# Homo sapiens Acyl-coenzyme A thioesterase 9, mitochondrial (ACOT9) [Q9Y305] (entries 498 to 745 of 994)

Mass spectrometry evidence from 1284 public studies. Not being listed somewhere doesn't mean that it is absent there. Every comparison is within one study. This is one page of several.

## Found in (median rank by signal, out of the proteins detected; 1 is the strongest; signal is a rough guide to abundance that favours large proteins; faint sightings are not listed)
jejunal enterocytes	rank 1800 of 6200 (1 study)
gastric tumor stroma	rank 920 of 1500 (1 study)
testis	rank 1500 of 3900 (2 studies, 1400 to 1600)
placental villi (Homo sapiens with Zika virus)	rank 1300 of 3200 (1 study)
adipose-derived stem cells	rank 1300 of 3100 (1 study)
UPMM3 cells	rank 1300 of 3200 (1 study)
AMO-1 cells	rank 1700 of 5300 (1 study)
KCNR cells	rank 2200 of 8700 (1 study)
HLE-B3 cells	rank 1600 of 4600 (1 study)
HepaRG cells	rank 1100 of 2200 (3 studies, 1000 to 1200)
HBEC3-KT cells	rank 1600 of 4600 (1 study)
LPS141 cells	rank 1900 of 6600 (1 study)
neural stem cells	rank 2200 of 8400 (2 studies, 2100 to 2200)
placental villi	rank 1400 of 3200 (1 study)
SK-MEL-2 cells	rank 1900 of 6600 (1 study)
1411H cells	rank 1100 of 2100 (1 study)
NT2 cells	rank 1900 of 6100 (2 studies, 1400 to 2400)
SK-MEL-239 cells	rank 1600 of 4700 (1 study)
hTERT-BJ-5ta fibroblasts	rank 1200 of 2300 (1 study)
brain organoids (Homo sapiens with Oropouche virus)	rank 1700 of 5200 (1 study)
brainstem	rank 1500 of 4000 (1 study)
endometrial stromal cells	rank 870 of 1300 (1 study)
myoblasts	rank 1300 of 2700 (2 studies, 1000 to 1500)
jejunal enteroids	rank 2000 of 6700 (1 study)
iPSC-derived midbrain dopaminergic neurons	rank 2000 of 6800 (2 studies, 1800 to 2300)
SUIT-2 cells	rank 1200 of 2300 (2 studies, 1100 to 1200)
OE19 cells	rank 1400 of 3200 (1 study)
amygdala	rank 1000 of 1700 (1 study)
MD55A3 cells	rank 2200 of 7700 (1 study)
SUIT-2.028 cells	rank 1000 of 1700 (1 study)
mature scar	rank 930 of 1400 (1 study)
HPAC cells	rank 1600 of 4300 (2 studies, 1500 to 1700)
patient-derived tumoroids	rank 2000 of 6600 (1 study)
alveolar type 2 epithelial cells	rank 1300 of 2600 (1 study)
SW1463 cells	rank 2300 of 8600 (1 study)
lymphoblastoid cells	rank 1500 of 3600 (2 studies, 1200 to 1800)
HaCaT cells (Homo sapiens with Human alphaherpesvirus 1)	rank 1900 of 5800 (1 study)
bone marrow plasma cells	rank 1800 of 4900 (2 studies, 1500 to 2000)
motor cortex	rank 1400 of 3000 (1 study)
HepG2 cells	rank 1900 of 5800 (21 studies, middle half 1400 to 2300)
GP2d cells	rank 2000 of 6200 (1 study)
H1792 cells	rank 1400 of 2900 (1 study)
HEK293 cells	rank 2000 of 6100 (43 studies, middle half 1300 to 2400)
293T cells	rank 1900 of 5400 (2 studies, 1800 to 1900)
BLM cells	rank 2200 of 7700 (1 study)
KM12L4a cells	rank 1900 of 5600 (1 study)
HFF-1 cells	rank 1700 of 4700 (4 studies, 890 to 2000)
colon organoids	rank 1900 of 5400 (2 studies, 1400 to 2300)
NCI-H1650 cells	rank 1500 of 3300 (1 study)
HAP1 cells	rank 2200 of 7100 (11 studies, middle half 1800 to 2800)
SK-N-BE(2) cells	rank 2100 of 6600 (2 studies, 1900 to 2200)
placenta	rank 1300 of 2500 (1 study)
Patu-T cells	rank 1400 of 2800 (1 study)
MO3.13 cells	rank 1100 of 1700 (1 study)
hepatocytes	rank 1500 of 3500 (7 studies, 960 to 1900)
A1847 cells	rank 1700 of 4400 (1 study)
pancreatic tumor stroma	rank 1100 of 1900 (1 study)
A2780 cells	rank 2000 of 6100 (4 studies, 1500 to 2500)
double-positive cells	rank 2000 of 5800 (1 study)
white matter	rank 1600 of 3600 (3 studies, 1500 to 1800)
IGROV1 cells	rank 1900 of 5200 (1 study)
metastatic tumor	rank 1200 of 2100 (1 study)
stem cell-derived cerebral organoids	rank 1900 of 5600 (1 study)
MOLT-4 cells	rank 2000 of 5600 (2 studies, 1900 to 2000)
cerebellar cortex	rank 1000 of 1500 (1 study)
BE(2)-C cells	rank 1900 of 5400 (2 studies, 1500 to 2400)
gastric tumor tissue immune cells	rank 1100 of 1600 (1 study)
K562 cells	rank 2100 of 6200 (19 studies, middle half 1800 to 2300)
UM-UC-3 cells	rank 1700 of 4100 (2 studies, 1600 to 1800)
high-grade glioma	rank 1600 of 3500 (2 studies, 1400 to 1700)
UPMD2 cells	rank 1500 of 3200 (1 study)
neurons	rank 2000 of 5800 (1 study)
bone marrow mesenchymal progenitor cells	rank 1600 of 3500 (1 study)
Ewing sarcoma xenograft tumors (Homo sapiens with Mus musculus)	rank 2000 of 5600 (1 study)
breast tumor	rank 1800 of 4400 (6 studies, 1000 to 2800)
SH-SY5Y cells	rank 2200 of 7100 (15 studies, middle half 1700 to 2500)
A549-ACE2 cells (Homo sapiens with Severe acute respiratory syndrome coronavirus 2)	rank 2000 of 5700 (3 studies, 1600 to 3200)
T47D cells	rank 1700 of 4300 (8 studies, middle half 1500 to 1900)
myoblasts (Homo sapiens with Zika virus)	rank 1500 of 3300 (1 study)
induced regulatory T cells	rank 1600 of 3500 (1 study)
T-ALL cells	rank 2300 of 7500 (1 study)
pluripotent stem cells	rank 2000 of 5600 (1 study)
A673 cells	rank 2100 of 5900 (2 studies, 1300 to 2900)
pancreatic islets	rank 2100 of 5800 (2 studies, 1600 to 2500)
H460 cells	rank 1900 of 4800 (2 studies, 1600 to 2200)
NCI-H1568 cells	rank 2300 of 7200 (1 study)
oral squamous cell carcinoma	rank 1800 of 4600 (1 study)
MCF-7 cells	rank 1900 of 5000 (25 studies, middle half 1900 to 2300)
bone marrow leukemic blasts	rank 1300 of 2200 (1 study)
occipital cortex	rank 1700 of 3800 (1 study)
HEK293T cells (Homo sapiens with Severe acute respiratory syndrome coronavirus 2)	rank 2000 of 5200 (1 study)
MDA-MB-436 cells	rank 1100 of 1600 (1 study)
neural progenitor cells	rank 2400 of 7300 (3 studies, 2000 to 3200)
A549-ACE2 cells	rank 2100 of 5700 (3 studies, 1600 to 3200)
92-1 cells	rank 1500 of 2900 (1 study)
peripheral blood leukocytes	rank 1800 of 4100 (1 study)
carotid artery	rank 1300 of 2200 (1 study)
tumor	rank 2200 of 6200 (1 study)
U1 cells (Homo sapiens with Human immunodeficiency virus 1)	rank 2300 of 6400 (1 study)
type 1 skeletal muscle fibers	rank 1200 of 1900 (1 study)
iPSC-derived cardiomyocyte differentiation culture	rank 1900 of 4400 (1 study)
decidua	rank 1200 of 1900 (1 study)
jejunal mucosa	rank 2300 of 6400 (1 study)
meningioma	rank 1300 of 2100 (1 study)
ileum	rank 1700 of 3500 (1 study)
786-O cells	rank 1300 of 2200 (1 study)
skull bone marrow	rank 1900 of 4300 (1 study)
ACHN cells	rank 1700 of 3400 (1 study)
vertebra bone marrow	rank 2100 of 5400 (1 study)
iPSC-derived neuronal cells	rank 2500 of 7600 (1 study)
MKN45 cells	rank 1400 of 2400 (1 study)
H1688 cells	rank 1300 of 2200 (1 study)
3D bone model	rank 1600 of 3300 (1 study)
Flp-In 293 cells	rank 2500 of 7700 (1 study)
HFF-1 cells (Homo sapiens with Monkeypox virus)	rank 1600 of 3000 (1 study)
paraganglioma	rank 1700 of 3500 (1 study)
SW48 cells	rank 1700 of 3400 (1 study)
coronary artery smooth muscle cells	rank 1700 of 3600 (2 studies, 1700 to 1800)
CD34+ bone marrow cells	rank 1800 of 4100 (1 study)
DU145 cells	rank 2300 of 6200 (2 studies, 2000 to 2500)
ES-2 cells	rank 2000 of 4800 (1 study)
NB4 cells	rank 2000 of 4900 (2 studies, 930 to 3100)
olfactory mucosa	rank 1700 of 3300 (1 study)
AML cells	rank 2200 of 5800 (4 studies, 1500 to 2900)
glioblastoma tumor	rank 1600 of 3100 (1 study)
THP-1 cells	rank 2100 of 5100 (11 studies, middle half 1800 to 2800)
ERα-CALUX cells	rank 2000 of 4700 (1 study)
SET-2 cells	rank 2200 of 5900 (1 study)
NALM-6 cells	rank 2600 of 8100 (1 study)
CHLA-266 cells	rank 1500 of 2700 (1 study)
pelvis bone marrow	rank 2200 of 5500 (1 study)
SK-N-BE(2) cells (Homo sapiens with Human alphaherpesvirus 3)	rank 2200 of 5600 (1 study)
colon goblet cells	rank 2400 of 6800 (1 study)
pelvis	rank 2200 of 5400 (1 study)
DAOY cells	rank 2300 of 5900 (2 studies)
HEK293T cells	rank 2300 of 6000 (32 studies, middle half 1900 to 2700)
DLD-1 cells	rank 1900 of 4200 (8 studies, middle half 1400 to 2200)
blood neutrophils	rank 1900 of 4000 (7 studies, 1500 to 2700)
SK-N-BE(2)-C cells	rank 2000 of 4700 (1 study)
type 2 skeletal muscle fibers	rank 1300 of 1900 (1 study)
cytotrophoblast progenitor cells	rank 1600 of 2900 (1 study)
trigeminal ganglion	rank 1400 of 2300 (1 study)
MDA-MB-468 cells	rank 2200 of 5600 (5 studies, 1300 to 2600)
activated CD4+ T cells	rank 1800 of 3400 (1 study)
urinary bladder	rank 2000 of 4600 (1 study)
Mast97 cells	rank 2800 of 8700 (1 study)
appendix	rank 1400 of 2000 (1 study)
telencephalic organoids	rank 2300 of 5900 (1 study)
iPSC-derived podocytes	rank 1800 of 3400 (1 study)
T cells	rank 1900 of 3900 (6 studies, 740 to 2100)
regulatory T cells	rank 1700 of 3100 (1 study)
LM2 cells	rank 2700 of 7400 (1 study)
soleus muscle	rank 2100 of 4700 (2 studies, 650 to 3600)
circulating osteoprogenitor cells	rank 1700 of 2900 (1 study)
skull	rank 2000 of 4200 (2 studies, 1700 to 2300)
epidermis	rank 1500 of 2400 (2 studies, 1500 to 1600)
ME-1 cells	rank 2400 of 5800 (1 study)
naive T cells	rank 2300 of 5400 (1 study)
HSC-6 cells	rank 1800 of 3200 (1 study)
SCaBER cells	rank 2300 of 5400 (1 study)
VCaP cells	rank 2500 of 6300 (2 studies, 2300 to 2700)
THP-1 cells (Homo sapiens with Mycobacterium marinum)	rank 1800 of 3100 (1 study)
HFE145 cells	rank 1600 of 2400 (1 study)
transplanted colon organoids	rank 2200 of 4700 (1 study)
Purkinje cells	rank 1900 of 3400 (1 study)
Caki-1 cells	rank 1900 of 3400 (1 study)
CD3+ T cells	rank 1800 of 3100 (1 study)
TT cells	rank 3000 of 8100 (1 study)
Ishikawa cells	rank 2400 of 5400 (2 studies, 2300 to 2600)
CaOV3 cells	rank 2400 of 5000 (1 study)
UT-7 cells	rank 2600 of 5900 (1 study)
iPSC-derived midbrain progenitor cells	rank 2700 of 6700 (1 study)
breast cell lines	rank 1600 of 2300 (1 study)
H1975 cells	rank 1900 of 3000 (1 study)
hepatic progenitor cells	rank 2000 of 3400 (1 study)
2102Ep cells	rank 1900 of 3200 (1 study)
intrahepatic cholangiocarcinoma cell lines	rank 1800 of 2700 (1 study)
SU-DIPGXIII cells	rank 1700 of 2600 (1 study)
THP-1 cells (Homo sapiens with Semliki Forest virus)	rank 2400 of 4900 (1 study)
CD8+ T cell clones	rank 1800 of 2800 (1 study)
diffuse intrinsic pontine glioma cells	rank 1700 of 2600 (1 study)
JeKo-1 cells	rank 2500 of 5500 (1 study)
tonsil	rank 2400 of 5000 (1 study)
mammary xenograft tumor (Homo sapiens with Mus musculus)	rank 3100 of 8100 (1 study)
ChiPS4 cells	rank 2100 of 3900 (1 study)
melanoma tumor	rank 1800 of 2700 (1 study)
OCI-AML2 cells	rank 2500 of 5200 (2 studies, 1900 to 3100)
MM.1S cells	rank 2700 of 5900 (7 studies, 1400 to 3700)
Expi293F cells	rank 2000 of 3400 (1 study)
451Lu cells	rank 2200 of 4000 (1 study)
HT-29 cells	rank 3000 of 7500 (5 studies, 2300 to 4000)
LS174T cells	rank 2400 of 4700 (2 studies, 2100 to 2800)
MEL202 R625G-DEG cells	rank 3100 of 7900 (1 study)
vertebra	rank 2700 of 5700 (1 study)
HEL92.1.7 cells	rank 2700 of 5800 (1 study)
JJN-3 cells	rank 3300 of 8400 (1 study)
TIG-3 cells	rank 2900 of 6700 (1 study)
OMM2.5 cells	rank 2100 of 3400 (1 study)
neutrophils	rank 2600 of 5000 (1 study)
SD-1 cells	rank 2800 of 5700 (1 study)
teratoma	rank 2100 of 3400 (1 study)
brainstem organoids	rank 2000 of 3000 (1 study)
JSQ-3 cells	rank 2100 of 3300 (1 study)
iPSC-derived dopaminergic neurons	rank 3500 of 8800 (1 study)
MAST109 cells	rank 3500 of 8700 (1 study)
OPM-2 cells	rank 3300 of 8100 (1 study)
sperm	rank 2600 of 5000 (4 studies, 2500 to 3100)
SCC61 cells	rank 2100 of 3300 (1 study)
HL-60 cells	rank 2800 of 5700 (3 studies, 2100 to 3700)
HCT-15 cells	rank 2900 of 5900 (2 studies, 2000 to 3700)
WPMY-1 cells	rank 2100 of 3100 (1 study)
nasal mucosa	rank 2400 of 4000 (1 study)
U-937 cells	rank 3000 of 6100 (4 studies, 1700 to 3700)
NLF cells	rank 2300 of 3600 (1 study)
HEL cells	rank 2900 of 5500 (1 study)
SQ20B cells	rank 2200 of 3200 (1 study)
LP-1 cells	rank 3500 of 8100 (1 study)
RS4;11 cells	rank 3000 of 5800 (1 study)
TEX cells	rank 3300 of 6800 (1 study)
neuroblastoma cells	rank 2500 of 3800 (1 study)
LOUCY cells	rank 2400 of 3600 (1 study)
MV4-11 cells	rank 3300 of 6700 (5 studies, 2300 to 3600)
iPSC-derived cortical neurons	rank 3000 of 5500 (2 studies, 2400 to 3700)
SeAx cells	rank 2400 of 3500 (1 study)
Burkitt lymphoma tumor	rank 2800 of 4900 (1 study)
embryoid bodies	rank 3500 of 7200 (1 study)
OCI-Ly1 cells	rank 3700 of 7900 (1 study)
MOLM-13 cells	rank 3200 of 5800 (3 studies, 2700 to 3400)
Kasumi-1 cells	rank 3000 of 5200 (2 studies, 2600 to 3400)
epidermis of skin equivalent	rank 2500 of 3700 (1 study)
trophectoderm-like cells	rank 3900 of 8600 (1 study)
ML-2 cells	rank 3200 of 5800 (1 study)
COR-L24 cells	rank 4000 of 8500 (1 study)
iPSC-derived cardioids	rank 3000 of 4600 (1 study)
patient-derived glioblastoma cells	rank 2800 of 4100 (1 study)
MUTZ-3 cells	rank 2900 of 4200 (1 study)
MM6 cells	rank 3500 of 5900 (1 study)
OCI-AML3 cells	rank 3500 of 6000 (1 study)
stem cell-derived islets	rank 3100 of 4700 (1 study)
SIG-M5 cells	rank 3600 of 5800 (1 study)
LNCaP AI cells	rank 3900 of 6700 (1 study)
Mono-Mac-6 cells	rank 3700 of 6000 (1 study)
SKM-1 cells	rank 3700 of 6000 (1 study)
PLB-985 cells	rank 3700 of 5900 (1 study)
PL-21 cells	rank 3700 of 5700 (1 study)
EOL-1 cells	rank 3900 of 5900 (1 study)
OCI-AML5 cells	rank 4000 of 5900 (1 study)
hESC-derived organoids	rank 4400 of 7200 (1 study)